Title: Large ribosomal subunit protein mL63 (Mrpl57), Mus musculus

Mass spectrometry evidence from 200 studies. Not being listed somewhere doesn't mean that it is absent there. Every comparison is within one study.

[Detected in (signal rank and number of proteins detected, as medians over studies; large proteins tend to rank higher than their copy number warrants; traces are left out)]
pancreatic cancer organoids [rank 1200 of 5100 (1 study)]
intestinal crypts [rank 1500 of 4100 (1 study)]
pancreatic cancer cells [rank 2000 of 7100 (1 study)]
cardiomyocytes [rank 1800 of 5800 (2 studies, 1600 to 2000)]
quadriceps muscle [rank 1300 of 3100 (1 study)]
hematopoietic progenitor cells [rank 2100 of 6600 (1 study)]
oocytes and preimplantation embryos [rank 1400 of 2600 (1 study)]
colon epithelium (Mus musculus with Citrobacter rodentium) [rank 2100 of 6300 (1 study)]
heart left ventricle [rank 1900 of 5000 (3 studies, 1500 to 2400)]
soleus muscle [rank 1800 of 3900 (2 studies, 1000 to 2600)]
adipose tissue [rank 2400 of 6500 (1 study)]
skeletal muscle fibers [rank 1300 of 1800 (1 study)]
hepatocytes [rank 2400 of 6600 (3 studies, 1800 to 5100)]
spinal cord neural stem cells [rank 2300 of 5400 (1 study)]
brown adipose tissue [rank 2400 of 6000 (5 studies, 2200 to 2900)]
gastric epithelial cells [rank 2100 of 4400 (1 study)]
right ventricle [rank 2300 of 5000 (2 studies, 2000 to 2700)]
heart [rank 2200 of 4400 (15 studies, middle half 1800 to 3100)]
blastocyst [rank 2400 of 5200 (2 studies, 2200 to 2600)]
Neuro-2a cells [rank 2900 of 7200 (2 studies, 2000 to 3700)]
left ventricle [rank 2400 of 4900 (4 studies, 700 to 2900)]
BV-2 cells [rank 2700 of 6200 (3 studies, 2000 to 4200)]
cultured microglia [rank 3000 of 7000 (1 study)]
colon [rank 3300 of 8800 (3 studies, 2400 to 3700)]
primary hepatocytes [rank 2500 of 4900 (2 studies, 1600 to 3500)]
hippocampal neurons [rank 3300 of 8000 (1 study)]
NSC-34 cells [rank 2900 of 6300 (1 study)]
skeletal muscle [rank 3000 of 6500 (3 studies, 2100 to 4500)]
N9 microglia [rank 2900 of 6300 (1 study)]
cortical neurons [rank 2900 of 6000 (1 study)]
marginal zone B cells [rank 2600 of 4900 (1 study)]
muscle-tendon junction [rank 2200 of 3400 (1 study)]
splenic marginal zone B cells [rank 2600 of 4900 (1 study)]
embryonic cerebral cortex [rank 2900 of 6200 (2 studies, 2500 to 3400)]
spinal cord stem cell cultures [rank 2600 of 4900 (1 study)]
immortalized bone marrow-derived macrophages [rank 2600 of 4900 (2 studies, 2400 to 2900)]
embryonic fibroblasts [rank 3300 of 7200 (8 studies, middle half 2600 to 4100)]
GT1-7 cells [rank 2500 of 4200 (1 study)]
femur [rank 3100 of 6200 (1 study)]
T cells [rank 3400 of 7400 (1 study)]
gastrocnemius muscle [rank 2400 of 3800 (2 studies, 2100 to 2700)]
E0771 cells [rank 3100 of 6000 (1 study)]
primary neurons [rank 3900 of 9200 (1 study)]
bone marrow inflammatory monocytes [rank 3300 of 6700 (1 study)]
pelvis [rank 3200 of 6100 (1 study)]
lymph node T cells [rank 3400 of 7000 (1 study)]
left atrium [rank 3000 of 5500 (1 study)]
neuroblastoma tumor [rank 3700 of 8200 (2 studies, 3600 to 3900)]
colon epithelial cells [rank 3400 of 6800 (3 studies, 2800 to 5000)]
Hoxb8 progenitor cells [rank 2900 of 4800 (1 study)]
liver [rank 3200 of 6000 (31 studies, middle half 2800 to 3600)]
right atrium [rank 3100 of 5500 (1 study)]
cultured hippocampal neurons [rank 2800 of 4400 (1 study)]
fibroblasts [rank 3900 of 7900 (1 study)]
J774A.1 cells [rank 3400 of 5900 (1 study)]
B16-F10 cells [rank 3800 of 7400 (1 study)]
RAW264.7 cells [rank 3300 of 5500 (2 studies)]
brain [rank 4000 of 7600 (5 studies, 2200 to 5600)]
small intestine [rank 3800 of 6900 (1 study)]
small intestine epithelium [rank 3200 of 4900 (1 study)]
bone marrow-derived macrophages [rank 3700 of 6500 (3 studies, 2800 to 4000)]
spleen [rank 4000 of 7600 (2 studies, 3000 to 5000)]
primary myoblasts [rank 3300 of 5000 (2 studies, 2800 to 3800)]
proximal colon [rank 3600 of 5900 (1 study)]
CD8+ T cells [rank 3800 of 6800 (8 studies, middle half 3400 to 4200)]
diaphragm [rank 3700 of 6100 (1 study)]
blood progenitor cells [rank 4300 of 8300 (1 study)]
NIH-3T3 cells [rank 3900 of 6800 (2 studies, 3500 to 4300)]
CD4+ T cells [rank 4000 of 7100 (3 studies, 3200 to 4700)]
glomerulus [rank 4100 of 7400 (2 studies, 3900 to 4400)]
cancer-associated fibroblasts [rank 3600 of 5500 (1 study)]
LM3 cells [rank 3700 of 5800 (1 study)]
pancreatic islets [rank 4500 of 8500 (2 studies, 3600 to 5400)]
subcutaneous adipose tissue [rank 4600 of 8700 (1 study)]
mIMCD3 cells [rank 3700 of 5400 (1 study)]
forearm bone [rank 4000 of 6400 (1 study)]
BMA3.1A7 cells [rank 3700 of 5500 (1 study)]
visceral adipose tissue [rank 4700 of 8700 (1 study)]
Hepa 1-6 cells [rank 4400 of 7800 (1 study)]
astrocytes [rank 4200 of 6800 (2 studies, 3500 to 4800)]
intestinal organoids [rank 3700 of 5300 (2 studies, 3200 to 4200)]
pancreas [rank 4500 of 7900 (1 study)]
IMG microglial cells [rank 4400 of 7300 (1 study)]
posterior presomitic mesoderm [rank 4400 of 7400 (1 study)]
kidney [rank 4600 of 7900 (5 studies, 3200 to 5700)]
somites [rank 4500 of 7500 (1 study)]
cerebral cortex [rank 4400 of 6800 (3 studies, 3600 to 4700)]
ML-1 cells [rank 4500 of 7000 (1 study)]
Th2 cells [rank 4500 of 7200 (2 studies, 4200 to 4800)]
embryonic stem cells [rank 4400 of 6800 (9 studies, middle half 3700 to 4600)]
cytotoxic T cells [rank 4300 of 6300 (2 studies, 4200 to 4400)]
prefrontal cortex [rank 4400 of 6400 (1 study)]
cortical astrocytes [rank 4500 of 6500 (1 study)]
pluripotent stem cells [rank 4700 of 7000 (1 study)]
spermatogonia [rank 4800 of 7300 (1 study)]
anterior presomitic mesoderm [rank 4900 of 7500 (1 study)]
hepatoma cells [rank 5300 of 8600 (1 study)]
intestinal epithelial cells [rank 4900 of 7300 (1 study)]
thalamus [rank 5400 of 8800 (1 study)]
hippocampus [rank 5000 of 7300 (3 studies, 3700 to 5300)]
striatum [rank 5400 of 8300 (2 studies, 4900 to 5800)]
gonadal white adipocytes [rank 5200 of 7600 (1 study)]
intestine [rank 5300 of 7800 (2 studies, 5100 to 5500)]

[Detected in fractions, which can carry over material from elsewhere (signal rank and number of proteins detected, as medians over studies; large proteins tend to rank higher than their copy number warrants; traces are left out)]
heart, mitochondria [rank 360 of 1300 (1 study)]
kidney, nuclear extract [rank 1700 of 7200 (1 study)]

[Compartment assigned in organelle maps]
mitochondrion [E14TG2a cells]

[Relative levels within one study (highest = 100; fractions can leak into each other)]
left ventricle 100, right ventricle 93, left atrium 36, right atrium 29
blastocyst 100, morula 49, 8-cell embryo 38, late 2-cell embryo 28, down to MII oocytes 21
BV-2 cells 100, cultured microglia 49, microglia 10
kidney 100, liver 88, brain 47

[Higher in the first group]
activated vs naive, in primary B cells from mouse lymph nodes: 3.7× (n=3)
LPS and IL-4 (24 h) vs naive, in CD19+ B cells sorted from lymph nodes of adult C57BL/6 mice: 2.6× (n=3)
anti-CD40 (40 h) vs naive, in B cells purified from lymph nodes of adult C57BL/6 mice: 1.8× (n=3)
anti-CD40 + IL-4 (40 h) vs naive, in B cells purified from lymph nodes of adult C57BL/6 mice: 3.3× (n=3)
anti-IgM (40 h) vs naive, in B cells purified from lymph nodes of adult C57BL/6 mice: 4.5× (n=3)
anti-IgM + anti-CD40 (40 h) vs naive, in B cells purified from lymph nodes of adult C57BL/6 mice: 5.3× (n=3); this study has 2 more such comparisons
CD3/CD28 activation for 48 h vs non-stimulated, empty vector, in primary CD4+ T cells from mice transduced with an empty vector: 1.8× (n=4)
CD3/CD28 stimulation for 48 h vs not stimulated, Foxk1 knockout, in CD8+ T cells from wild-type mice: 2.1× (n=4)
epithelial Dhps deletion vs floxed control, both infected with Citrobacter rodentium, in isolated colonic epithelial cells of mice: 8.4× (n=3)
RAPIDASH eluate vs sucrose cushion pellet, in ribosome-associated proteins enriched by RAPIDASH from mouse E14 embryonic stem cells vs ribosome-containing sucrose cushion pellet from mouse E14 embryonic stem cells: 1.4× (n=3)
cardiac-specific Cox10 knockout vs wild type, in heart of young mice: 1.4× (n=5)
Lrpprc knockout vs control at 7 weeks of age, in Percoll-purified mitochondria from hearts of mice: 2.5× (n=4)
advanced NASH (fibrotic) vs normal, in liver of mice: 2.1× (n=8)
dietary restriction vs ad libitum feeding, in small intestinal crypts of young mice: 4.7× (n=4)
cold (5 °C) vs thermoneutral (30 °C), 3 weeks, in subcutaneous white adipose tissue of male C57BL/6J mice: 3× (n=5)

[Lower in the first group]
MYCi361 vs untreated, both activated, in primary B cells from mouse lymph nodes: 1.6× (n=3)
high-fat diet vs normal chow diet, in interscapular brown adipose tissue of mice: 1.4× (n=4)
Usp30 knockout vs wild type, IL-2 maintained, in in vitro activated cytotoxic T lymphocytes from mouse, maintained in IL-2: 1.9× (n=4)
Usp30 knockout vs wild type, both restimulated with anti-CD3 for 4.5 h, in in vitro activated cytotoxic T lymphocytes from mouse, maintained in IL-2: 2.9× (n=4)
Usp30 knockout vs wild type, both restimulated with anti-CD3 for 4.5 h plus cycloheximide, in in vitro activated cytotoxic T lymphocytes from mouse, maintained in IL-2: 3.1× (n=4)
Lonp1 siRNA knockdown vs non-targeting siRNA, both in Clpp knockout cells, in immortalized mouse embryonic fibroblasts: quantified only in CLPP KO (n=3)
Ssbp1 knockout vs control, in ultrapure mitochondria isolated from hearts of 17-week-old mice: 2.2× (n=5)
day 4 neutrophils vs day 0 progenitors, control cells, in neutrophils differentiated from mouse Hoxb8 cells for 4 days vs mouse Hoxb8 cell-derived progenitors, before differentiation: quantified only in d0 control (n=3)
Kras G12D induction (doxycycline 24 h) vs uninduced, in organic phase (non-RNA-bound) protein fraction (OOPS) of mouse iKras pancreatic ductal adenocarcinoma cells: 1.5× (n=8)
IMT vs vehicle, both on a high-fat diet, in liver tissue of adult male C57BL/6N mice on a high-fat diet: quantified only in HFD vehicle (n=3)
IMT vs vehicle, both on a chow diet, in ultrapure mitochondria isolated from liver of adult male C57BL/6N mice on a chow diet: 22× (n=3)
IMT vs vehicle, both on a high-fat diet, in ultrapure mitochondria isolated from liver of adult male C57BL/6N mice on a high-fat diet: 3.9× (n=3)
C26 tumour-bearing cachexia vs PBS control, both vehicle-treated, in liver of adult male CD2F1 mice: 1.6× (n=4)
osmotic stress (sucrose 450 mosm/L, 24 h) vs control medium, both Bpgm knockdown, in mouse embryonic fibroblast (MEF) cells: 1.9× (n=5)
Pkp2 conditional knockout vs control, in right ventricle of mice: 1.4× (n=5)
CAG-TFAM overexpression vs control, in skeletal muscle of C57BL/6N mice: 4.4× (n=4)

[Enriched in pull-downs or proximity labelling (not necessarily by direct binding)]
UV cross-linked vs non-cross-linked, wild type, in RNA-bound peptides from brain cells of 12-week-old wild-type and R6/2 Huntington's disease model mice: quantified only in WT UV (n=5)
UV cross-linked vs non-cross-linked, R6/2 model, in RNA-bound peptides from brain cells of 12-week-old wild-type and R6/2 Huntington's disease model mice: quantified only in HD UV (n=5)
C15-TurboID proximity labeling vs 802-TurboID control, in streptavidin pull-downs from mouse cells expressing ectromelia virus C15 protein constructs: 2× (n=5)
EU-labelled vs no-EU control, 6 h of NANOG degradation, in EU-RNA click-chemistry pull-downs from mouse embryonic stem cells: quantified only in EU 6 h (n=3)

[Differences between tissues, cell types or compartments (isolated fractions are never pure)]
kidney vs brain, in Mus musculus: 2.1× higher (n=2)
kidney vs liver, ZT7, in Mus musculus nuclear extract: 1.9× higher (n=3)
left atrium vs left ventricle, in heart tissue of mice: 2.8× lower (n=3)
liver vs brain, in Mus musculus: 1.9× higher (n=2)
lung vs liver, ZT7, in Mus musculus nuclear extract: 1.9× lower (n=3)
lung vs liver, ZT10, in Mus musculus nuclear extract: 3.2× lower (n=3)
right atrium vs right ventricle, in heart tissue of mice: 2.8× lower (n=3)